# Protein content of dark-grown (etiolated) Arabidopsis thaliana seedlings [1-251 of 5025]

Whole Arabidopsis thaliana Col-0 seedlings were grown for three days in darkness, after a 2-hour light exposure of the seeds, without sucrose and were harvested under dim green light. Seedlings grown this way are etiolated: they have long hypocotyls, closed pale cotyledons and etioplasts instead of chloroplasts. Total protein was measured by label-free shotgun mass spectrometry.

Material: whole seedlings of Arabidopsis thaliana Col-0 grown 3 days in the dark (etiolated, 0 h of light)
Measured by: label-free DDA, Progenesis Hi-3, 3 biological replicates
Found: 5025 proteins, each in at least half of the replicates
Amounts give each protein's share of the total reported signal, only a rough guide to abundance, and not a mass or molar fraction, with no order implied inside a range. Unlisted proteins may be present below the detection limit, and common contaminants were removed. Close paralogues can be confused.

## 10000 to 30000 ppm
CCaP1 (Cytosolic calcium-binding protein 1) [Q9SXE9]; CCaP2 (Cytosolic calcium-binding protein 2) [O65370]; CRA1 (12S seed storage protein CRA1) [P15455]; CRC (12S seed storage protein CRC) [Q96318].

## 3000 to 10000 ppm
At1g07920 (Elongation factor 1-alpha) [AT1G07920]; At1g09310 (T31J12.3 protein) [AT1G09310]; At1g53240 (Malate dehydrogenase 1, mitochondrial) [Q9ZP06]; At5g08690 (ATP synthase subunit beta-2, mitochondrial) [P83484]; BGLU23 (Beta-glucosidase 23) [Q9SR37]; CAM7 (Calmodulin-7) [P59220]; COR47 (Dehydrin COR47) [P31168]; CP29B (RNA-binding protein CP29B, chloroplastic) [Q9ZUU4]; CPN20 (20 kDa chaperonin, chloroplastic) [O65282]; CRB (12S seed storage protein CRB) [P15456]; CTIMC (Triosephosphate isomerase, cytosolic) [P48491]; CYP18-3 (Peptidyl-prolyl cis-trans isomerase CYP18-3) [P34790]; DRT112 (Plastocyanin major isoform, chloroplastic) [P42699]; ELF5A-2 (Eukaryotic translation initiation factor 5A-2) [Q93VP3]; ENO2 (Bifunctional enolase 2/transcriptional activator) [P25696]; FBA8 (Fructose-bisphosphate aldolase 8, cytosolic) [Q9LF98]; GAPC2 (Glyceraldehyde-3-phosphate dehydrogenase GAPC2, cytosolic) [Q9FX54]; GLL23 (Inactive GDSL esterase/lipase-like protein 23) [Q8W4H8]; HSP70-1 (Heat shock 70 kDa protein 1) [P22953].
ICL (Isocitrate lyase) [P28297]; LOS1 (Elongation factor 2) [Q9ASR1]; MDH1/MDH3 (Malate dehydrogenase 1, cytoplasmic) [P93819]; MS1 (5-methyltetrahydropteroyltriglutamate--homocysteine methyltransferase 1) [O50008]; PATL2 (Patellin-2) [Q56ZI2]; PBP1 (PYK10-binding protein 1) [O04314]; PCAP1 (Plasma membrane-associated cation-binding protein 1) [Q96262]; PDIL1-1 (Protein disulfide isomerase-like 1-1) [Q9XI01]; PRXIIE (Peroxiredoxin-2E, chloroplastic) [Q949U7]; rbcL (Ribulose bisphosphate carboxylase large chain) [O03042]; RBG7 (Glycine-rich RNA-binding protein 7) [Q03250]; RBG8 (Glycine-rich RNA-binding protein 8) [Q03251]; RD21A (Cysteine proteinase RD21A) [P43297]; RPL12A/RPL12C (Large ribosomal subunit protein bL12cz) [P36210]; RPP2B (Large ribosomal subunit protein P2y) [Q9SLF7]; RUB1/RUB2/UBQ12/… (Ubiquitin-NEDD8-like protein RUB1) [Q9SHE7]; TCTP1/TCTP2 (Translationally-controlled tumor protein 1) [P31265]; TRX3 (Thioredoxin H3) [Q42403]; TUBA6 (Tubulin alpha-6 chain) [P29511].

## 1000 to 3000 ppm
AAC1 (ADP,ATP carrier protein 1, mitochondrial) [P31167]; ACBP6 (Acyl-CoA-binding domain-containing protein 6) [P57752]; ACO1 (Aconitate hydratase 1) [Q42560]; ACO3 (Aconitate hydratase 3, mitochondrial) [Q9SIB9]; ACP4 (Acyl carrier protein 4, chloroplastic) [Q9SW21]; ACT7 (Actin-7) [P53492]; ADK1 (Adenosine kinase 1) [Q9SF85]; ADK2 (Adenosine kinase 2) [Q9LZG0]; AHA1/At4g11730 (ATPase 1, plasma membrane-type) [P20649]; AHA2 (ATPase 2, plasma membrane-type) [P19456]; ANN2 (Annexin D2) [Q9XEE2]; APA1 (Aspartic proteinase A1) [O65390]; APA2 (Aspartic proteinase A2) [Q8VYL3].
APA3 (Aspartic proteinase A3) [Q9XEC4]; APX1 (L-ascorbate peroxidase 1, cytosolic) [Q05431]; AT1G10630.1; At1g14950 ((thale cress) hypothetical protein) [AT1G14950]; At1g30230 (Elongation factor 1-delta 1) [P48006]; At1g54860 ((thale cress) hypothetical protein) [AT1G54860]; At1g57720 (Probable elongation factor 1-gamma 2) [Q9FVT2]; AT1G66410.1; At1g70820 (phosphoglucomutase (alpha-D-glucose-1,6-bisphosphate-dependent)) [AT1G70820]; At2g07698 (ATP synthase subunit alpha, mitochondrial) [AT2G07698]; At2g20420 (Succinate--CoA ligase [ADP-forming] subunit beta, mitochondrial) [O82662]; At2g21160 (Translocon-associated protein subunit alpha) [P45434]; At2g21870 (Probable ATP synthase 24 kDa subunit, mitochondrial) [Q9SJ12].
At2g23120 (Expressed protein) [AT2G23120]; At2g30930 (Expressed protein) [AT2G30930]; At2g44790 (Uclacyanin-2) [O80517]; AT2S4 (2S seed storage protein 4) [P15460]; At3g02480 (Stress-induced protein KIN2-like) [AT3G02480]; At3g05900 (Uncharacterized protein) [AT3G05900]; At3g08030 (Uncharacterized protein At3g08030) [AT3G08030]; At3g15280 ((thale cress) hypothetical protein) [AT3G15280]; At3g17520 (Late embryogenesis abundant protein (LEA) family protein) [AT3G17520]; At3g52300 (ATP synthase subunit d, mitochondrial) [Q9FT52]; At3g61260 (Uncharacterized protein At3g61260) [Q9M2D8]; At4g21020 (Late embryogenesis abundant protein (LEA) family protein) [AT4G21020]; At4g23670 (Bet v I/Major latex protein domain-containing protein) [AT4G23670].
At5g01300 (PEBP (Phosphatidylethanolamine-binding protein) family protein) [AT5G01300]; At5g02240 (Uncharacterized protein At5g02240) [Q94EG6]; At5g13450 (ATP synthase subunit O, mitochondrial) [Q96251]; At5g14910 (AT5g14910/F2G14_30) [AT5G14910]; At5g19510 (Elongation factor 1-beta 2) [Q9SCX3]; atpB (ATP synthase subunit beta, chloroplastic) [P19366]; ATS3 (Embryo-specific protein ATS3) [Q9LYP6]; ATX1 (Copper transport protein ATX1) [Q94BT9]; BAS1 (2-Cys peroxiredoxin BAS1, chloroplastic) [Q96291]; BFRUCT3 (Acid beta-fructofuranosidase 3, vacuolar) [Q43348]; BIP1/BIP3 (Heat shock 70 kDa protein BIP1) [Q9LKR3]; BIP2 (Heat shock 70 kDa protein BIP2) [Q39043]; CAD9 (Probable cinnamyl alcohol dehydrogenase 9) [P42734].
CAT3 (Catalase-3) [Q42547]; CCOAOMT1 (Caffeoyl-CoA O-methyltransferase 1) [O49499]; CDC48A (Cell division control protein 48 homolog A) [P54609]; CICDH (Cytosolic isocitrate dehydrogenase [NADP]) [Q9SRZ6]; CML13 (Probable calcium-binding protein CML13) [Q94AZ4]; CNX1 (Calnexin homolog 1) [P29402]; COX6B-1 (Cytochrome c oxidase subunit 6b-1) [Q9S7L9]; CPN10 (10 kDa chaperonin, mitochondrial) [P34893]; CPN60A1 (Chaperonin 60 subunit alpha 1, chloroplastic) [P21238]; CPN60B1 (Chaperonin 60 subunit beta 1, chloroplastic) [P21240]; CRT1 (Calreticulin-1) [O04151]; CRT2 (Calreticulin-2) [Q38858]; CSD1 (Superoxide dismutase [Cu-Zn] 1) [P24704].
CSP2 (Cold shock protein 2) [Q41188]; CYP18-4 (Peptidyl-prolyl cis-trans isomerase CYP18-4) [Q42406]; CYP19-1 (Peptidyl-prolyl cis-trans isomerase CYP19-1) [Q38900]; CYP20-3 (Peptidyl-prolyl cis-trans isomerase CYP20-3, chloroplastic) [P34791]; CYTB5-D (Cytochrome B5 isoform D) [Q9ZWT2]; CYTB5-E (Cytochrome b5 isoform E) [Q42342]; DGR2 (Protein DUF642 L-GALACTONO-1,4-LACTONE-RESPONSIVE GENE 2) [Q94F20]; ERD14 (Dehydrin ERD14) [P42763]; ESM1 (GDSL esterase/lipase ESM1) [Q9LJG3]; FLA1 (Fasciclin-like arabinogalactan protein 1) [Q9FM65]; FLA2 (Fasciclin-like arabinogalactan protein 2) [Q9SU13]; FLA7 (Fasciclin-like arabinogalactan protein 7) [Q9SJ81]; FLA8 (Fasciclin-like arabinogalactan protein 8) [O22126].
FLA9 (Fasciclin-like arabinogalactan protein 9) [Q9ZWA8]; GAPC1 (Glyceraldehyde-3-phosphate dehydrogenase GAPC1, cytosolic) [P25858]; GCP1 (Germination-specific cysteine protease 1) [Q94B08]; GDH1 (Glycine cleavage system H protein 1, mitochondrial) [P25855]; GLL22 (GDSL esterase/lipase 22) [Q1H583]; GRF1 (14-3-3-like protein GF14 chi) [P42643]; GRF10 (14-3-3-like protein GF14 epsilon) [P48347]; GRF2 (14-3-3-like protein GF14 omega) [Q01525]; GRF3 (14-3-3-like protein GF14 psi) [P42644]; GRF8 (14-3-3-like protein G-BOX factor 14 kappa) [P48348]; GSTF10 (Glutathione S-transferase F10) [P42761]; GSTF8 (Glutathione S-transferase F8, chloroplastic) [Q96266]; GSTF9 (Glutathione S-transferase F9) [O80852].
GSTU19 (Glutathione S-transferase U19) [Q9ZRW8]; HSP70-3 (Heat shock 70 kDa protein 3) [O65719]; HSP90-2 (Heat shock protein 90-2) [P55737]; JAL34 (Jacalin-related lectin 34) [O04310]; LEA (Probable dehydrin LEA) [Q96261]; LEA29 (Late embryogenesis abundant protein 29) [Q9LW12]; METK4 (S-adenosylmethionine synthase 4) [Q9LUT2]; MLS (Malate synthase) [Q9LZC3]; MP3 (Probable steroid-binding protein 3) [Q9SK39]; MPPbeta (Probable mitochondrial-processing peptidase subunit beta, mitochondrial) [Q42290]; MSD1 (Superoxide dismutase [Mn] 1, mitochondrial) [O81235]; NAI2 (TSA1-like protein) [Q9LSB4]; NDK1 (Nucleoside diphosphate kinase 1) [P39207].
NSP1/NSP3 (Thiohydroximate-O-sulfate sulfur/sulfate-lyase (nitrile-forming) NSP1) [Q9SDM9]; OBAP1A (Oil body-associated protein 1A) [Q9ZVY7]; OBAP2A (Oil body-associated protein 2A) [Q941A4]; P23-1 (Co-chaperone protein p23-1) [Q8L7U4]; PATL1 (Patellin-1) [Q56WK6]; PCK1 (Phosphoenolpyruvate carboxykinase (ATP) 1) [Q9T074]; PDIL1-2 (Protein disulfide isomerase-like 1-2) [Q9SRG3]; PDIL2-1 (Protein disulfide-isomerase like 2-1) [O22263]; PED1 (3-ketoacyl-CoA thiolase 2, peroxisomal) [Q56WD9]; PER1 (1-Cys peroxiredoxin PER1) [O04005]; PER12 (Peroxidase 12) [Q96520]; PER45 (Peroxidase 45) [Q96522]; PER69 (Peroxidase 69) [Q96511].
PGK3 (Phosphoglycerate kinase 3, cytosolic) [Q9SAJ4]; PGM1 (2,3-bisphosphoglycerate-independent phosphoglycerate mutase 1) [O04499]; PIP2-7 (Aquaporin PIP2-7) [P93004]; PLAT2 (PLAT domain-containing protein 2) [Q9SIE7]; PLDALPHA1/PLDALPHA2 (Phospholipase D alpha 1) [Q38882]; PORA (Protochlorophyllide reductase A, chloroplastic) [Q42536]; PRF1 (Profilin-1) [Q42449]; PRF2 (Profilin-2) [Q42418]; PSBO1 (Oxygen-evolving enhancer protein 1-1, chloroplastic) [P23321]; PSBQ1 (Oxygen-evolving enhancer protein 3-1, chloroplastic) [Q9XFT3]; RAN1 (GTP-binding nuclear protein Ran-1) [P41916]; RBCS-1A (Ribulose bisphosphate carboxylase small subunit 1A, chloroplastic) [P10795]; RBCS-2B (Ribulose bisphosphate carboxylase small subunit 2B, chloroplastic) [P10797].
RD21B (Probable cysteine protease RD21B) [Q9FMH8]; RGP1 (UDP-arabinopyranose mutase 1) [Q9SRT9]; RPL11A/RPL11B (Large ribosomal subunit protein uL5z) [P42795]; RPL9B (Large ribosomal subunit protein uL6z/uL6y) [P49209]; RPP0B (Large ribosomal subunit protein uL10y) [Q42112]; RPP2A (Large ribosomal subunit protein P2z) [P51407]; RPS12C (Small ribosomal subunit protein eS12y) [Q9SKZ3]; RPS18A (Small ribosomal subunit protein uS13z/uS13y/uS13x) [P34788]; RPS27A/RPS27B (Small ribosomal subunit protein eS27z) [O64650]; RPSaA (Small ribosomal subunit protein uS2z) [Q08682]; RRF (Ribosome-recycling factor, chloroplastic) [Q9M1X0]; SAHH1 (Adenosylhomocysteinase 1) [O23255]; SAHH2 (Adenosylhomocysteinase 2) [Q9LK36].
SAM1 (S-adenosylmethionine synthase 1) [P23686]; SAM2 (S-adenosylmethionine synthase 2) [P17562]; SCP2 (Sterol carrier protein 2) [Q9FMN0]; SHM4 (Serine hydroxymethyltransferase 4) [O23254]; TIL (Temperature-induced lipocalin-1) [Q9FGT8]; TKL-1 (Transketolase-1, chloroplastic) [Q8RWV0]; UGP2 (UTP--glucose-1-phosphate uridylyltransferase 2) [Q9M9P3]; VDAC1 (Mitochondrial outer membrane protein porin 1) [Q9SRH5]; VDAC3 (Mitochondrial outer membrane protein porin 3) [Q9SMX3]; VHA-A (V-type proton ATPase catalytic subunit A) [O23654]; VHA-B2 (V-type proton ATPase subunit B2) [Q9SZN1]; XTH4 (Xyloglucan endotransglucosylase/hydrolase protein 4) [Q39099]; XYL1/XYL2 (Alpha-xylosidase 1) [Q9S7Y7].

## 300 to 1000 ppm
At2g21820 (At2g21820) [AT2G21820]; At2g27730 (Uncharacterized protein At2g27730, mitochondrial) [Q9ZUX4]; At2g34700 (Pollen Ole e 1 allergen and extensin family protein) [AT2G34700]; AT3G44100.1; At3g47050 (Glycosyl hydrolase family protein) [AT3G47050]; AT3G53990.1; At3g58610 (Ketol-acid reductoisomerase, chloroplastic) [Q05758]; At4g10480 (Nascent polypeptide-associated complex subunit alpha-like protein 4) [Q9SZY1]; At4g18970 (GDSL esterase/lipase At4g18970) [Q93YW8]; AT5G19770.1.
AVP1 (Pyrophosphate-energized vacuolar membrane proton pump 1) [P31414]; AXS2 (UDP-D-apiose/UDP-D-xylose synthase 2) [Q9SGE0]; CCH (Copper transport protein CCH) [O82089]; CLPR4 (ATP-dependent Clp protease proteolytic subunit-related protein 4, chloroplastic) [Q8LB10]; CSD2 (Superoxide dismutase [Cu-Zn] 2, chloroplastic) [O78310]; CYS1 (Cysteine proteinase inhibitor 1) [Q945Q1]; DBP (Remorin) [O80837]; FBA6 (Fructose-bisphosphate aldolase 6, cytosolic) [Q9SJQ9]; FQR1 (NAD(P)H dehydrogenase (quinone) FQR1) [Q9LSQ5]; GDH2 (Glutamate dehydrogenase 2) [Q38946].
GRF5 (14-3-3-like protein GF14 upsilon) [P42645]; GRF6 (14-3-3-like protein G-BOX factor 14 lambda) [P48349]; HEMC (Porphobilinogen deaminase, chloroplastic) [Q43316]; HSBP (Heat shock factor-binding protein) [Q8GW48]; HSP90-7 (Endoplasmin homolog) [Q9STX5]; IDH5 (Isocitrate dehydrogenase [NAD] catalytic subunit 5, mitochondrial) [Q945K7]; JAL33 (Jacalin-related lectin 33) [O04311]; MDAR5 (Monodehydroascorbate reductase, chloroplastic/mitochondrial) [P92947]; METK3 (S-adenosylmethionine synthase 3) [Q9SJL8]; MLP28 (MLP-like protein 28) [Q9SSK9].
MTHFR1 (Methylenetetrahydrofolate reductase (NADH) 1) [Q9SE60]; NSP2 (Thiohydroximate-O-sulfate sulfur/sulfate-lyase (nitrile-forming) NSP2) [O49326]; PDIL1-4 (Protein disulfide isomerase-like 1-4) [Q9FF55]; petA (Cytochrome f) [P56771]; PGK1 (Phosphoglycerate kinase 1, chloroplastic) [Q9LD57]; PPA6 (Soluble inorganic pyrophosphatase 6, chloroplastic) [Q9LXC9]; PRXIIB (Peroxiredoxin-2B) [Q9XEX2]; PSRP2 (Small ribosomal subunit protein cS22) [Q8VYM4]; RACK1A (Small ribosomal subunit protein RACK1z) [O24456]; RCA (Ribulose bisphosphate carboxylase/oxygenase activase, chloroplastic) [P10896].
RD19A (Cysteine protease RD19A) [P43296]; RIDA (Reactive Intermediate Deaminase A, chloroplastic) [Q94JQ4]; RPL22B (Large ribosomal subunit protein eL22z) [Q9M9W1]; RPS4A/RPS4B/RPS4D (Small ribosomal subunit protein eS4z) [Q93VH9]; SBT1.7 (Subtilisin-like protease SBT1.7) [O65351]; SDH5 (Succinate dehydrogenase subunit 5, mitochondrial) [Q9SX77]; TRXM2 (Thioredoxin M2, chloroplastic) [Q9SEU8]; TUBB4 (Tubulin beta-4 chain) [P24636]; TUBB5 (Tubulin beta-5 chain) [P29513]; UGD2 (UDP-glucose 6-dehydrogenase 2) [Q9LIA8].
UGP1 (UTP--glucose-1-phosphate uridylyltransferase 1) [P57751]; UMK3 (UMP-CMP kinase 3) [O04905]; UVR8 (Ultraviolet-B receptor UVR8) [Q9FN03].

The most abundant proteins include the cytosolic calcium-binding proteins CCaP1 and CCaP2 and the 12S seed storage globulins CRC, CRA1 and CRB, which are remnants of seed reserves still being mobilized. Isocitrate lyase of the glyoxylate cycle, used to convert stored oil into sugar, and the dehydrins COR47 and ERD14 also rank high, as expected for a young seedling living on its reserves.